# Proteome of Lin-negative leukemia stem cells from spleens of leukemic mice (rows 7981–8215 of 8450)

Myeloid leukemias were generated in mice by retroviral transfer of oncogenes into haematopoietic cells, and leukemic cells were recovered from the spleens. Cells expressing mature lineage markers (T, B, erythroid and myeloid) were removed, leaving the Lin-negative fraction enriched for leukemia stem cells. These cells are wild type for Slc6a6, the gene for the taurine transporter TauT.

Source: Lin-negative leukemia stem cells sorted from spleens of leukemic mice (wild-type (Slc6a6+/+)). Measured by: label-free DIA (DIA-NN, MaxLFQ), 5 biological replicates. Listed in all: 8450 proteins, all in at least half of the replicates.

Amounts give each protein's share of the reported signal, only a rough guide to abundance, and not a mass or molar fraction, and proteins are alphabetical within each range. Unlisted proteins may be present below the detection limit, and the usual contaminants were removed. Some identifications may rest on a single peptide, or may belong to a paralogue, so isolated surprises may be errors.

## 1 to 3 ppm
• RIKEN cDNA 9130023H24 gene (9130023H24Rik) [Q8BG98]
• ATP-binding cassette subfamily G member 4 (Abcg4) [Q91WA9]
• Abl interactor 2 (Abi2) [P62484]
• Acylphosphatase-2 (Acyp2) [P56375]
• Disintegrin and metalloproteinase domain-containing protein 15 (Adam15) [O88839]
• Expressed sequence AI987944 (AI987944) [Q7TPX5]
• Allograft inflammatory factor 1 (Aif1) [O70200]
• Succinate-semialdehyde dehydrogenase, mitochondrial (Aldh5a1) [Q8BWF0]
• Alkaline phosphatase, tissue-nonspecific isozyme (Alpl) [P09242]
• Protein AMBP (Ambp) [Q07456]
• Angiomotin (Amot) [Q8VHG2]
• Ankyrin repeat domain-containing protein 24 (Ankrd24) [Q80VM7]
• Adenomatous polyposis coli protein (Apc) [Q61315]
• Amyloid-beta precursor protein (App) [P12023]
• DCC-interacting protein 13-beta (Appl2) [Q8K3G9]
• Rho GTPase-activating protein 39 (Arhgap39) [P59281]
• Rho guanine nucleotide exchange factor (GEF) 11 (Arhgef11) [Q68FM7]
• ADP-ribosylation factor-like protein 13B (Arl13b) [Q640N2]
• Protein ARV1 (Arv1) [Q9D0U9]
• Ubiquitin-like-conjugating enzyme ATG10 (Atg10) [Q8R1P4]
• Cysteine protease ATG4D (Atg4d) [Q8BGV9]
• Phospholipid-transporting ATPase IH (Atp11a) [P98197]
• Ataxin-7 (Atxn7) [Q8R4I1]
• RIKEN cDNA B230307C23 gene (B230307C23Rik) [A0A338P6F4]
• Beta-1,3-galactosyltransferase 4 (B3galt4) [Q9Z0F0]
• B-cell CLL/lymphoma 9-like protein (Bcl9l) [Q67FY2]
• Bromodomain and PHD finger-containing protein 3 (Brpf3) [B2KF05]
• F-box/WD repeat-containing protein 1A (Btrc) [Q3ULA2]
• Caveolae-associated protein 1 (Cavin1) [O54724]
• Chromobox protein homolog 2 (Cbx2) [P30658]
• Coiled-coil domain-containing protein 14 (Ccdc14) [Q8K2J4]
• Coiled-coil domain-containing protein 90B, mitochondrial (Ccdc90b) [Q8C3X2]
• Cell surface glycoprotein CD200 receptor 3 (Cd200r3) [Q5UKY4]
• Anaphase-promoting complex subunit CDC26 (Cdc26) [Q99JP4]
• Chromodomain Y-like protein 2 (Cdyl2) [Q9D5D8]
• Centrosomal protein of 104 kDa (Cep104) [Q80V31]
• Centrosomal protein CEP57L1 (Cep57l1) [Q8VDS7]
• Centrosomal protein of 70 kDa (Cep70) [Q6IQY5]
• Complement factor H (Cfh) [P06909]
• Chromodomain-helicase-DNA-binding protein 6 (Chd6) [A3KFM7]
• Dual specificity protein kinase CLK4 (Clk4) [O35493]
• Cysteine-rich secretory protein LCCL domain-containing 2 (Crispld2) [Q8BZQ2]
• Cardiolipin synthase (CMP-forming) (Crls1) [Q80ZM8]
• Cysteine sulfinic acid decarboxylase (Csad) [Q9DBE0]
• Protein DBF4 homolog A (Dbf4) [Q9QZ41]
• DDB1- and CUL4-associated factor 15 (Dcaf15) [Q6PFH3]
• DCN1-like protein 3 (Dcun1d3) [Q8K0V2]
• Integral membrane protein DGCR2/IDD (Dgcr2) [P98154]
• Protein DGCR6 (Dgcr6) [O35347]
• Diacylglycerol kinase theta (Dgkq) [Q6P5E8]
• Disco-interacting protein 2 homolog A (Dip2a) [Q8BWT5]
• Divergent protein kinase domain 1B (Dipk1b) [Q99ML4]
• Dedicator of cytokinesis protein 9 (Dock9) [Q8BIK4]
• Zinc finger protein neuro-d4 (Dpf1) [Q9QX66]
• Dystrobrevin beta (Dtnb) [O70585]
• Dual specificity protein phosphatase 6 (Dusp6) [Q9DBB1]
• Very long chain fatty acid elongase 7 (Elovl7) [Q9D2Y9]
• ERI1 exoribonuclease 2 (Eri2) [Q5BKS4]
• Ewing's tumor-associated antigen 1 homolog (Etaa1) [Q5SVT3]
• Fanconi anemia core complex-associated protein 20 (Faap20) [Q3UN58]
• Protein FAM170B (Fam170b) [E9PXT9]
• Protein FAM53B (Fam53b) [Q8BGR5]
• Protein FAM83G (Fam83g) [Q5SWY7]
• FERM, ARHGEF and pleckstrin domain-containing protein 2 (Farp2) [Q91VS8]
• Tumor necrosis factor receptor superfamily member 6 (Fas) [P25446]
• Fructose-1,6-bisphosphatase 1 (Fbp1) [Q9QXD6]
• F-box only protein 21 (Fbxo21) [Q8VDH1]
• F-box/WD repeat-containing protein 7 (Fbxw7) [Q8VBV4]
• Low affinity immunoglobulin gamma Fc region receptor III-A (Fcgr4) [A0A0B4J1G0]
• Folliculin-interacting protein 2 (Fnip2) [Q80TD3]
• Fos-related antigen 1 (Fosl1) [P48755]
• FERM domain-containing protein 4B (Frmd4b) [Q920B0]
• GAS2-like protein 3 (Gas2l3) [Q3UWW6]
• Growth/differentiation factor 3 (Gdf3) [Q07104]
• Predicted gene 10130 (Gm10130) [A0A571BEN2]
• Novel KRAB box and zinc finger, C2H2 type domain containing protein (Gm2026) [A2ART4]
• Germ cell-less protein-like 1 (Gmcl1) [Q920G9]
• Putative GTP-binding protein 6 (Gtpbp6) [Q3U6U5]
• Granzyme A (Gzma) [P11032]
• Hepatoma-derived growth factor-related protein 3 (Hdgfl3) [Q9JMG7]
• Hdc homolog, cell cycle regulator (Heca) [Q3V1N5]
• MTRF1L release factor glutamine methyltransferase (Hemk1) [Q921L7]
• Hepatocyte growth factor (Hgf) [Q08048]
• Hematopoietic SH2 domain-containing protein (Hsh2d) [Q6VYH9]
• Iduronate 2-sulfatase (Ids) [Q08890]
• Intraflagellar transport protein 52 homolog (Ift52) [Q62559]
• Intraflagellar transport protein 81 homolog (Ift81) [O35594]
• Immunoglobulin superfamily member 3 (Igsf3) [Q6ZQA6]
• Inhibitor of nuclear factor kappa-B kinase subunit epsilon (Ikbke) [Q9R0T8]
• IQ domain-containing protein E (Iqce) [Q6PCQ0]
• Interferon regulatory factor 8 (Irf8) [P23611]
• Integrin alpha-2 (Itga2) [Q62469]
• Integrin alpha-X (Itgax) [Q9QXH4]
• Kinase (Itpkb) [B2RXC2]
• Josephin-1 (Josd1) [Q9DBJ6]
• BTB/POZ domain-containing protein KCTD3 (Kctd3) [Q8BFX3]
• Lysine-specific demethylase 6B (Kdm6b) [Q5NCY0]
• Protein moonraker (Kiaa0753) [Q6A000]
• Kinesin-like protein KIF24 (Kif24) [Q6NWW5]
• Kininogen-1 (Kng1) [O08677]
• L-lactate dehydrogenase B chain (Ldhb) [P16125]
• LLGL scribble cell polarity complex component 2 (Llgl2) [Q3TJ91]
• Prolow-density lipoprotein receptor-related protein 1 (Lrp1) [Q91ZX7]
• Low-density lipoprotein receptor-related protein 12 (Lrp12) [Q8BUJ9]
• Low-density lipoprotein receptor-related protein 6 (Lrp6) [O88572]
• Lymphocyte antigen 75 (Ly75) [Q60767]
• Macrophage immunometabolism regulator (Macir) [Q8VEB3]
• MAGE family member D2 (Maged2) [Q9ER67]
• Glycoprotein endo-alpha-1,2-mannosidase (Manea) [Q6NXH2]
• Mitogen-activated protein kinase kinase kinase kinase 4 (Map4k4) [P97820]
• MAP7 domain-containing protein 3 (Map7d3) [A2AEY4]
• E3 ubiquitin-protein ligase MARCHF7 (Marchf7) [Q9WV66]
• Myelin basic protein (Mbp) [P04370]
• Calcium uniporter regulatory subunit MCUb, mitochondrial (Mcub) [Q810S1]
• E3 ubiquitin-protein ligase Mdm2 (Mdm2) [P23804]
• Methyltransferase-like protein 22 (Mettl22) [Q8R1C6]
• Maltase-glucoamylase (Mgam) [A0A571BF69]
• MutL homolog 3 (Mlh3) [A0A1Y7VMP7]
• Neutrophil collagenase (Mmp8) [O70138]
• Phosphatidylinositol-3-phosphate phosphatase MTMR7 (Mtmr7) [Q9Z2C9]
• Mitochondrial nucleoid-associated protein 1 (Mtnap1) [Q6PIX9]
• N-acetylglutamate synthase, mitochondrial (Nags) [Q8R4H7]
• Neural cell adhesion molecule 1 (Ncam1) [P13595]
• NEDD4 family-interacting protein 2 (Ndfip2) [Q91ZP6]
• Neurofilament heavy polypeptide (Nefh) [P19246]
• Neuroepithelial cell-transforming gene 1 protein (Net1) [Q9Z206]
• Nuclear factor of activated T-cells 5 (Nfat5) [Q9WV30]
• NF-kappa-B inhibitor-like protein 1 (Nfkbil1) [O88995]
• Nucleolar protein 4-like (Nol4l) [Q6DIB4]
• Carboxyl-terminal PDZ ligand of neuronal nitric oxide synthase protein (Nos1ap) [Q9D3A8]
• GATOR1 complex protein NPRL2 (Nprl2) [Q9WUE4]
• Uridine diphosphate glucose pyrophosphatase NUDT22 (Nudt22) [Q9DD16]
• Nuclear RNA export factor 7 (Nxf7) [Q80SZ6]
• Ornithine decarboxylase antizyme 1 (Oaz1) [P54369]
• Opioid growth factor receptor-like protein 1 (Ogfrl1) [Q8VE52]
• Ubiquitin thioesterase OTUB2 (Otub2) [Q9CQX0]
• Partner and localizer of BRCA2 (Palb2) [Q3U0P1]
• PRKC apoptosis WT1 regulator protein (Pawr) [Q925B0]
• [Pyruvate dehydrogenase (acetyl-transferring)] kinase isozyme 2, mitochondrial (Pdk2) [Q9JK42]
• Period circadian protein homolog 2 (Per2) [O54943]
• Peroxisomal membrane protein 11C (Pex11g) [Q6P6M5]
• p53-induced death domain-containing protein 1 (Pidd1) [Q9ERV7]
• Piezo-type mechanosensitive ion channel component 2 (Piezo2) [Q8CD54]
• Phosphatidylinositol 4-phosphate 5-kinase type-1 beta (Pip5k1b) [P70181]
• Membrane-associated phosphatidylinositol transfer protein 2 (Pitpnm2) [Q6ZPQ6]
• Pleckstrin homology domain-containing family A member 7 (Plekha7) [Q3UIL6]
• Plexin domain-containing protein 1 (Plxdc1) [Q91ZV7]
• Plexin-B2 (Plxnb2) [B2RXS4]
• Proline-rich nuclear receptor coactivator 1 (Pnrc1) [Q3TWH3]
• Protein O-glucosyltransferase 3 (Poglut3) [G5E897]
• Liprin-beta-1 (Ppfibp1) [Q8C8U0]
• PR domain zinc finger protein 5 (Prdm5) [Q9CXE0]
• Prickle planar cell polarity protein 3 (Prickle3) [Q80VL3]
• Major prion protein (Prnp) [P04925]
• Serine protease 57 (Prss57) [Q14B24]
• Tyrosine-protein phosphatase non-receptor type 4 (Ptpn4) [Q9WU22]
• Uncharacterized protein C17orf50 homolog (Q8C1R3)
• Protein C1orf43 homolog (Q8R092)
• DNA repair protein RAD51 homolog 2 (Rad51b) [O35719]
• DNA repair protein RAD52 homolog (Rad52) [P43352]
• Receptor activity-modifying protein 1 (Ramp1) [Q9WTJ5]
• REST corepressor 2 (Rcor2) [Q8C796]
• E3 ubiquitin-protein transferase RMND5B (Rmnd5b) [Q91YQ7]
• E3 ubiquitin-protein ligase RNF135 (Rnf135) [Q9CWS1]
• E3 ubiquitin-protein ligase RNF166 (Rnf166) [Q3U9F6]
• Receptor-transporting protein 4 (Rtp4) [Q9ER80]
• S-adenosylmethionine sensor upstream of mTORC1 (Samtor) [Q8BXK4]
• Lathosterol oxidase (Sc5d) [O88822]
• Serologically defined colon cancer antigen 8 homolog (Sdccag8) [Q80UF4]
• Selenocysteine insertion sequence-binding protein 2-like (Secisbp2l) [Q6A098]
• Selenoprotein N (Selenon) [D3Z2R5]
• Sideroflexin-5 (Sfxn5) [Q925N0]
• Serine/threonine-protein kinase Sgk3 (Sgk3) [Q9ERE3]
• SH2B adapter protein 2 (Sh2b2) [Q9JID9]
• Ski-like protein (Skil) [Q60665]
• Monocarboxylate transporter 7 (Slc16a6) [B1AT66]
• Sialin (Slc17a5) [Q8BN82]
• Voltage-gated purine nucleotide uniporter SLC17A9 (Slc17a9) [Q8VCL5]
• Sulfate anion transporter 1 (Slc26a1) [P58735]
• Solute carrier family 45 member 4 (Slc45a4) [Q0P5V9]
• Sodium-dependent multivitamin transporter (Slc5a6) [Q5U4D8]
• Cationic amino acid transporter 4 (Slc7a4) [Q8BLQ7]
• SMC5-SMC6 complex localization factor protein 1 (Slf1) [Q8R3P9]
• Sorting nexin-14 (Snx14) [Q8BHY8]
• Sorting nexin-8 (Snx8) [Q8CFD4]
• Spermatogenesis-associated serine-rich protein 2 (Spats2) [Q8K1N4]
• Signal peptide peptidase-like 3 (Sppl3) [Q9CUS9]
• SLIT-ROBO Rho GTPase-activating protein 3 (Srgap3) [Q812A2]
• Lactosylceramide alpha-2,3-sialyltransferase (St3gal5) [O88829]
• SCL-interrupting locus protein homolog (Stil) [Q60988]
• Syntaxin-3 (Stx3) [Q64704]
• Transcriptional protein SWT1 (Swt1) [Q9DBQ9]
• T-cell activation inhibitor, mitochondrial (TCAIM) [Q66JZ4]
• Testis-expressed protein 9 (Tex9) [Q9D845]
• TGF-beta receptor type-2 (Tgfbr2) [Q62312]
• TLC domain-containing protein 4 (Tlcd4) [Q8CGF5]
• TLE family member 5 (Tle5) [P63002]
• Toll-like receptor 9 (Tlr9) [Q9EQU3]
• Transmembrane 6 superfamily member 1 (Tm6sf1) [P58749]
• Transmembrane protein 183 (Tmem183) [Q9JJB9]
• Transmembrane protein 248 (Tmem248) [Q3TBN1]
• Tumor necrosis factor receptor superfamily member 14 (Tnfrsf14) [Q80WM9]
• 182 kDa tankyrase-1-binding protein (Tnks1bp1) [P58871]
• DNA topoisomerase I, mitochondrial (Top1mt) [Q8R4U6]
• Tubulin polymerization-promoting protein family member 3 (Tppp3) [Q9CRB6]
• Tripartite motif-containing protein 10 (Trim10) [Q9WUH5]
• Tumor protein p53-inducible protein 11 (Trp53i11) [Q4QQM4]
• Tetratricopeptide repeat protein 19, mitochondrial (Ttc19) [Q8CC21]
• Tetratricopeptide repeat protein 21B (Ttc21b) [Q0HA38]
• Tubulin monoglutamylase TTLL4 (Ttll4) [Q80UG8]
• Ubiquitin domain-containing protein 1 (Ubtd1) [Q91WB7]
• UL16-binding protein 1 (Ulbp1) [Q8HWA3]
• UPF3 regulator of nonsense transcripts homolog A (Yeast) (Upf3a) [Q3ULJ3]
• Gene model 608, (NCBI) (Usf3) [B2RUQ2]
• Ubiquitin carboxyl-terminal hydrolase 54 (Usp54) [Q8BL06]
• Vacuolar protein sorting-associated protein 54 (Vps54) [Q5SPW0]
• Vitronectin (Vtn) [P29788]
• Zinc finger and BTB domain-containing protein 5 (Zbtb5) [Q7TQG0]
• Palmitoyltransferase ZDHHC18 (Zdhhc18) [Q5Y5T2]
• Zinc finger protein 212 (Zfp212) [G3X8R7]
• Zinc finger protein 472 (Zfp472) [B0V2W5]
• Zinc finger protein 7 (Zfp7) [Q3TFZ4]
• Zinc finger protein 820 (Zfp820) [A0A3B2W7H5]
• Zinc finger protein 422, related sequence 1 (Zfp955a) [Q80XR7]
• Zinc finger protein 958 (Zfp958) [Q99LG7]
• Zinc fingers and homeoboxes protein 3 (Zhx3) [Q8C0Q2]
• Zinc finger with KRAB and SCAN domains 8 (Zkscan8) [Q8BSL0]
• Zinc finger, MYM-type 6 (Zmym6) [Q8BS54]
• Zinc finger protein 32 (Znf32) [Q80V23]
• Zinc finger protein 410 (Znf410) [Q8BKX7]
• Zinc finger protein 496 (Znf496) [Q5SXI5]
• Zinc finger protein 516 (Znf516) [Q7TSH3]
• Zinc finger protein 672 (Znf672) [Q99LH4]
• Zinc finger and SCAN domain-containing protein 12 (Zscan12) [Q9Z1D7]
• Zinc finger protein ZXDC (Zxdc) [Q8C8V1]